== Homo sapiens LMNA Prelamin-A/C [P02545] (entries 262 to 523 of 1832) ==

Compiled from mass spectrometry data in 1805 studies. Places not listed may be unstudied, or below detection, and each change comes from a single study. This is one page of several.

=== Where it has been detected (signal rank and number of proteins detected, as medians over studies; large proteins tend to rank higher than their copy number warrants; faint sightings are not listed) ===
HFF-1 cells: no. 38 of 4700 (4 studies, 8 to 80)
MelJuSo cells: no. 40 of 5000 (2 studies, 11 to 69)
peripheral blood leukocytes: no. 36 of 4100 (1 study)
cultured cancer cells: no. 52 of 8300 (1 study)
thoracic aorta: no. 47 of 6800 (1 study)
coronary artery: no. 17 of 880 (1 study)
A549-hACE2 cells: no. 47 of 6700 (1 study)
regulatory T cells: no. 32 of 3100 (1 study)
coronary artery endothelial cells: no. 36 of 3900 (4 studies, 12 to 52)
chorionic villus: no. 15 of 680 (1 study)
glomerulus: no. 22 of 1400 (5 studies, 9 to 31)
UM-UC-3 cells: no. 38 of 4100 (2 studies, 31 to 44)
colon mucosa: no. 36 of 3700 (4 studies, 19 to 63)
H4 neuroglioma cells: no. 35 of 3500 (1 study)
KM12C cells: no. 49 of 6800 (1 study)
breast tumor: no. 34 of 3200 (9 studies, middle half 25 to 39)
renal proximal tubular epithelial cells: no. 52 of 7500 (1 study)
UT-7 cells: no. 46 of 5900 (1 study)
trophectoderm stem cells: no. 33 of 3000 (1 study)
ileum: no. 36 of 3500 (1 study)
NCI-H1975 cells: no. 45 of 5500 (2 studies, 20 to 70)
NCI-H23 cells: no. 45 of 5400 (2 studies, 32 to 58)
HCC38 cells: no. 19 of 960 (1 study)
PANC-1 cells: no. 45 of 5300 (9 studies, middle half 27 to 80)
myotubes: no. 31 of 2500 (3 studies, 20 to 93)
Burkitt lymphoma tumor: no. 43 of 4900 (1 study)
mitral valve: no. 27 of 1900 (2 studies, 21 to 33)
KGN cells: no. 40 of 4100 (3 studies, 10 to 42)
DU145 cells: no. 50 of 6200 (2 studies, 29 to 70)
amnion: no. 29 of 2100 (1 study)
BT40 cells: no. 43 of 4600 (1 study)
craniopharyngioma: no. 38 of 3600 (1 study)
skeletal muscle myotubes: no. 37 of 3400 (2 studies, 24 to 50)
VM-Cub-1 cells: no. 31 of 2400 (1 study)
OE33 cells: no. 44 of 4600 (2 studies, 38 to 49)
renal proximal tubular epithelial cells (Homo sapiens with BK polyomavirus): no. 56 of 7500 (1 study)
RD cells (Homo sapiens with Enterovirus A71): no. 33 of 2600 (1 study)
epidermis: no. 28 of 1900 (5 studies, 3 to 43)
skin: no. 28 of 1800 (16 studies, middle half 21 to 48)
neuroblastoma cells: no. 26 of 1600 (3 studies, 16 to 1100)
lung alveoli: no. 27 of 1700 (1 study)
gastric tumor stroma: no. 26 of 1500 (1 study)
Calu-3 cells (Homo sapiens with Severe acute respiratory syndrome coronavirus 2): no. 57 of 7400 (4 studies, 13 to 140)
MRC-5 cells (Homo sapiens with Simian adenovirus Y25 with Severe acute respiratory syndrome coronavirus 2): no. 51 of 5900 (1 study)
lung: no. 36 of 2900 (12 studies, middle half 20 to 46)
iPSC-derived cardioids: no. 45 of 4600 (1 study)
Hep3B2.1-7 cells: no. 54 of 6600 (1 study)
alveoli: no. 25 of 1400 (1 study)
colorectal cancer organoids: no. 46 of 4600 (4 studies, 21 to 70)
CFPAC-1 cells: no. 32 of 2300 (1 study)
H4 cells: no. 48 of 5100 (1 study)
liver endothelial cells: no. 62 of 8400 (1 study)
cartilage: no. 17 of 620 (1 study)
SUIT-2 cells: no. 34 of 2500 (1 study)
A549 cells (Homo sapiens with Influenza A virus): no. 58 of 7100 (4 studies, 33 to 140)
myospheres: no. 34 of 2500 (1 study)
pancreatic ductal adenocarcinoma cells: no. 26 of 1400 (1 study)
alveolar type 2 epithelial cells: no. 35 of 2600 (1 study)
A431 cells: no. 54 of 6200 (4 studies, 25 to 280)
C-28/I2 cells: no. 43 of 3800 (1 study)
tubulointerstitium: no. 25 of 1300 (1 study)
Huh7 cells (Homo sapiens with Severe acute respiratory syndrome coronavirus 2): no. 54 of 5900 (2 studies, 46 to 62)
oral squamous cell carcinoma: no. 48 of 4600 (1 study)
HPNE cells: no. 36 of 2600 (2 studies, 34 to 39)
ARPE-19 cells: no. 58 of 6600 (2 studies, 22 to 94)
A549 cells (Homo sapiens with Severe acute respiratory syndrome coronavirus 2): no. 46 of 4100 (4 studies, 43 to 190)
nasal epithelium ALI culture: no. 48 of 4300 (1 study)
neuroepithelial stem cells: no. 42 of 3200 (1 study)
iPSC-derived myoblasts: no. 56 of 5700 (1 study)
bone marrow mesenchymal stem cells: no. 47 of 4000 (3 studies, 7 to 89)
melanoma: no. 64 of 7300 (3 studies, 17 to 250)
RERF-LC-KJ cells: no. 43 of 3300 (1 study)
differentiated neurons: no. 43 of 3200 (1 study)
N/TERT keratinocytes: no. 52 of 4700 (1 study)
breast: no. 39 of 2600 (5 studies, 12 to 46)
RPTEC/TERT1 cells: no. 44 of 3300 (2 studies, 35 to 53)
RPE1 cells: no. 42 of 3000 (6 studies, 15 to 140)
NCH82 cells: no. 39 of 2600 (1 study)
MDA-MB-436 cells: no. 31 of 1600 (1 study)
SUIT-2.028 cells: no. 32 of 1700 (1 study)
memory T cells: no. 57 of 5500 (1 study)
bladder cancer cell lines: no. 54 of 4900 (1 study)
intrahepatic cholangiocarcinoma cell lines: no. 40 of 2700 (1 study)
colorectal adenoma: no. 56 of 5200 (2 studies, 35 to 77)
THP-1 macrophages: no. 44 of 3200 (11 studies, middle half 32 to 66)
blood outgrowth endothelial cells: no. 71 of 8300 (1 study)
NCI-H1568 cells: no. 66 of 7200 (1 study)
nasal epithelium ALI culture (Homo sapiens with Severe acute respiratory syndrome coronavirus 2): no. 52 of 4300 (1 study)
SK-HEP-1 cells: no. 48 of 3600 (1 study)
subcutaneous adipose tissue: no. 44 of 3100 (4 studies, 35 to 100)
lymph node perfusate: no. 31 of 1500 (1 study)
dermal microvascular endothelial cells: no. 66 of 6700 (2 studies, 34 to 98)
left atrial appendage: no. 38 of 2200 (1 study)
A549 cells: no. 64 of 6200 (33 studies, middle half 43 to 150)
retinal pigment epithelium: no. 69 of 7100 (1 study)
PC-3 and PC-3M cells: no. 42 of 2600 (1 study)
NLF cells: no. 49 of 3600 (1 study)
U251 cells: no. 61 of 5400 (3 studies, 31 to 130)
ReN-derived astrocytes: no. 40 of 2300 (1 study)
SK-BR-3 cells: no. 62 of 5600 (3 studies, 37 to 120)
AC16 cells: no. 67 of 6500 (2 studies, 21 to 110)
HEL92.1.7 cells: no. 64 of 5800 (1 study)
carotid artery: no. 39 of 2200 (1 study)
SCC61 cells: no. 49 of 3300 (1 study)
MCF10A cells: no. 50 of 3400 (11 studies, middle half 32 to 76)
HFE cells: no. 35 of 1700 (1 study)
lentoid bodies: no. 80 of 8700 (1 study)
umbilical vein endothelial cells: no. 56 of 4100 (6 studies, 26 to 230)
skin tumor: no. 52 of 3500 (2 studies, 12 to 91)
ovary: no. 52 of 3600 (2 studies, 15 to 90)
mature scar: no. 33 of 1400 (1 study)
HUVEC-CS cells: no. 68 of 5900 (1 study)
distal colon: no. 35 of 1600 (1 study)
skull: no. 58 of 4200 (2 studies, 45 to 70)
exocrine pancreas: no. 68 of 5800 (2 studies, 42 to 93)
pancreatic duct-like organoids: no. 64 of 5200 (2 studies, 32 to 96)
DLD-1 cells: no. 55 of 3800 (9 studies, middle half 43 to 110)
H226 cells: no. 50 of 3100 (1 study)
RCC4 cells: no. 71 of 6300 (1 study)
right atrium: no. 65 of 5200 (2 studies, 56 to 74)
DAOY cells: no. 70 of 5900 (2 studies, 15 to 120)
urinary bladder: no. 50 of 3100 (2 studies, 15 to 85)
NB1 cells: no. 82 of 8300 (2 studies, 10 to 160)
Huh7 cells (Homo sapiens with MERS coronavirus): no. 75 of 6900 (1 study)
NUGC-4 cells: no. 44 of 2300 (1 study)
colorectal tumor: no. 58 of 4000 (5 studies, 29 to 140)
proximal colon: no. 36 of 1600 (1 study)
keratinocytes: no. 58 of 4100 (6 studies, 27 to 140)
PeTa cells: no. 56 of 3700 (1 study)
epidermis of skin equivalent: no. 56 of 3700 (1 study)
carotid atherosclerotic plaque: no. 52 of 3000 (2 studies, 30 to 73)
U2OS cells: no. 66 of 4800 (20 studies, middle half 38 to 140)
meningioma: no. 31 of 1100 (3 studies, 24 to 89)
liver spheroids: no. 58 of 3700 (2 studies, 25 to 91)
HPDE cells: no. 48 of 2500 (1 study)
epithelial cells: no. 51 of 2900 (1 study)
esophagus: no. 50 of 2800 (6 studies, 27 to 84)
HCC827 cells: no. 66 of 4500 (2 studies, 59 to 72)
menstrual blood-derived mesenchymal stem cells: no. 35 of 1300 (1 study)
kidney tubulointerstitium: no. 81 of 6800 (1 study)
endometrial organoids: no. 32 of 1100 (1 study)
SW1710 cells: no. 50 of 2500 (1 study)
LP-1 cells: no. 90 of 8100 (1 study)
A549 cells (Homo sapiens with Influenza B virus): no. 73 of 5300 (1 study)
skull bone marrow: no. 66 of 4300 (1 study)
pancreatic tumor stroma: no. 44 of 1900 (1 study)
HT-29 cells: no. 85 of 7100 (6 studies, 6 to 1300)
MIA PaCa-2 cells: no. 72 of 5100 (11 studies, middle half 41 to 140)
head and neck squamous cell carcinoma tumor: no. 97 of 9200 (1 study)
glioma stem cells: no. 86 of 7000 (3 studies, 14 to 2000)
terminal ileum: no. 40 of 1500 (1 study)
adipocytes: no. 63 of 3700 (2 studies, 52 to 74)
KURAMOCHI cells: no. 74 of 5100 (1 study)
MKN cells: no. 49 of 2200 (1 study)
colon submucosa/wall: no. 57 of 3000 (1 study)
gastric tumor tissue immune cells: no. 42 of 1600 (1 study)
SW620 cells: no. 74 of 5000 (6 studies, 22 to 260)
A431/CCKBR cells: no. 62 of 3500 (1 study)
pheochromocytoma cells: no. 63 of 3600 (1 study)
A549 cells (Homo sapiens with Simian adenovirus Y25 with Severe acute respiratory syndrome coronavirus 2): no. 85 of 6400 (1 study)
PLB-985 cells: no. 82 of 5900 (1 study)
Ewing sarcoma xenograft tumors (Homo sapiens with Mus musculus): no. 80 of 5600 (1 study)
bone marrow mesenchymal progenitor cells: no. 63 of 3500 (1 study)
BEAS-2B cells: no. 54 of 2500 (3 studies, 35 to 60)
pancreas: no. 55 of 2600 (7 studies, 20 to 89)
SeAx cells: no. 64 of 3500 (1 study)
buccal epithelial cells: no. 23 of 440 (1 study)
endometrial stromal cells: no. 39 of 1300 (1 study)
patient-derived glioblastoma cells: no. 70 of 4100 (1 study)
Caco-2 cells (Homo sapiens with Severe acute respiratory syndrome coronavirus 2): no. 78 of 5100 (4 studies, 42 to 150)
IGROV1 cells: no. 79 of 5200 (1 study)
acute myeloid leukemia cells: no. 72 of 4300 (1 study)
induced regulatory T cells: no. 65 of 3500 (1 study)
THP-1 cells: no. 74 of 4400 (20 studies, middle half 30 to 210)
Caki-2 cells: no. 50 of 2100 (2 studies, 39 to 62)
muscle-tendon tissue: no. 61 of 3000 (1 study)
pleura: no. 83 of 5500 (1 study)
visceral adipose tissue: no. 53 of 2300 (3 studies, 37 to 57)
sural nerve: no. 34 of 920 (1 study)
CHME3 cells: no. 69 of 3800 (1 study)
cultured adipocytes: no. 88 of 6000 (1 study)
hematopoietic stem cells: no. 67 of 3500 (1 study)
cultured breast cell line: no. 95 of 6900 (1 study)
oral squamous cell carcinoma tissue: no. 47 of 1700 (1 study)
TT cells: no. 100 of 8100 (1 study)
stem cell-derived cardiomyocyte aggregates: no. 72 of 4000 (1 study)
MCF7-TR cells: no. 41 of 1300 (1 study)
GP2d cells: no. 91 of 6200 (1 study)
LN-18 cells: no. 55 of 2300 (1 study)
myoblasts: no. 60 of 2700 (2 studies, 30 to 90)
786-O cells: no. 47 of 1600 (3 studies, 39 to 140)
cholangiocytes: no. 100 of 7500 (1 study)
liver metastasis: no. 98 of 7000 (1 study)
colon organoids: no. 68 of 3300 (3 studies, 44 to 73)
colon cancer cells: no. 92 of 6100 (1 study)
SK-MEL-239 cells: no. 81 of 4700 (1 study)
prostate: no. 60 of 2500 (5 studies, 24 to 330)
lung adenocarcinoma: no. 83 of 4800 (2 studies, 79 to 87)
ileal surface epithelium: no. 39 of 1100 (1 study)
monocyte-derived macrophages: no. 71 of 3400 (11 studies, middle half 44 to 180)
glioblastoma: no. 71 of 3400 (8 studies, middle half 39 to 110)
OCI-AML3 cells: no. 80 of 4300 (3 studies, 55 to 350)
JHOC-5 cells: no. 100 of 6900 (2 studies, 31 to 170)
PC-3 cells: no. 88 of 5200 (11 studies, middle half 50 to 130)
bile duct: no. 65 of 2800 (2 studies, 40 to 90)
Huh1 cells: no. 96 of 5900 (2 studies, 52 to 140)
T24 cells: no. 83 of 4400 (4 studies, 13 to 310)
pancreatic islets: no. 86 of 4700 (3 studies, 32 to 170)
tumor-associated macrophages: no. 86 of 4700 (2 studies, 26 to 150)
OVCAR-8 cells: no. 98 of 6000 (3 studies, 62 to 150)
RPMI-8226 cells: no. 88 of 4900 (3 studies, 17 to 310)
left atrium: no. 92 of 5300 (1 study)
bone marrow leukemic blasts: no. 59 of 2200 (1 study)
liver microtissues: no. 46 of 1300 (1 study)
WPMY-1 cells: no. 71 of 3100 (1 study)
T47D cells: no. 84 of 4300 (8 studies, middle half 46 to 150)
iPSC-derived endothelial cells: no. 110 of 6700 (1 study)
jejunal enteroids: no. 110 of 6700 (1 study)
intestinal organoid monolayers (Homo sapiens with microbial community): no. 100 of 6300 (1 study)
organotypic epidermis: no. 110 of 6700 (1 study)
stratum corneum: no. 56 of 1800 (2 studies, 36 to 77)
ML-2 cells: no. 100 of 5800 (1 study)
2102Ep cells: no. 75 of 3200 (1 study)
MOLM-13 cells: no. 100 of 5800 (3 studies, 78 to 620)
RMG-1 cells: no. 68 of 2500 (1 study)
dental pulp: no. 40 of 870 (1 study)
articular cartilage: no. 34 of 630 (3 studies, 32 to 110)
low-grade serous ovarian cancer cells: no. 79 of 3400 (1 study)
myocardium: no. 73 of 2800 (1 study)
RD cells: no. 120 of 7700 (2 studies, 16 to 230)
BT-20 cells: no. 110 of 6000 (2 studies, 15 to 200)
intracellular in epithelial cells (Pseudomonas aeruginosa with Homo sapiens): no. 90 of 4200 (1 study)
thyroid: no. 61 of 1900 (3 studies, 35 to 150)
Huh7 cells: no. 110 of 6500 (14 studies, middle half 48 to 170)
H1792 cells: no. 75 of 2900 (1 study)
LS174T cells: no. 96 of 4700 (2 studies, 41 to 150)
MCF7 cells: no. 90 of 4100 (36 studies, middle half 42 to 140)
HGEK-16 gingival keratinocytes: no. 78 of 3100 (1 study)
HGEK-16 gingival keratinocytes (Homo sapiens with Aggregatibacter aphrophilus with Aggregatibacter actinomycetemcomitans): no. 81 of 3300 (1 study)
Patu-T cells: no. 74 of 2800 (1 study)
outer annulus fibrosus: no. 55 of 1500 (1 study)
MSTO-211H spheroids: no. 27 of 360 (1 study)
gingiva: no. 54 of 1400 (1 study)
SiHa cells: no. 54 of 1400 (1 study)
JSQ-3 cells: no. 82 of 3300 (1 study)
HepG2 cells: no. 110 of 5800 (21 studies, middle half 78 to 190)
RT-112 cells: no. 74 of 2600 (2 studies, 43 to 100)
intestinal epithelial cell monolayers: no. 110 of 5500 (1 study)
trigeminal ganglion: no. 71 of 2300 (1 study)
uterosacral ligament: no. 44 of 870 (1 study)
H1944 cells: no. 77 of 2700 (1 study)
HGEK-16 gingival keratinocytes (Homo sapiens with Aggregatibacter actinomycetemcomitans): no. 86 of 3300 (1 study)
cerebral arteries: no. 31 of 430 (1 study)
HGEK-16 gingival keratinocytes (Homo sapiens with Aggregatibacter aphrophilus): no. 87 of 3300 (1 study)
SD-1 cells: no. 120 of 5700 (1 study)
SCaBER cells: no. 110 of 5400 (1 study)
mammary gland: no. 47 of 950 (1 study)
granulosa cells: no. 97 of 4000 (4 studies, 32 to 150)
kidney: no. 77 of 2500 (9 studies, middle half 54 to 120)
WaGa cells (Homo sapiens with Merkel cell polyomavirus): no. 100 of 4200 (1 study)
tooth dentine: no. 17 of 120 (1 study)
GSC456 glioblastoma stem cells: no. 130 of 7000 (1 study)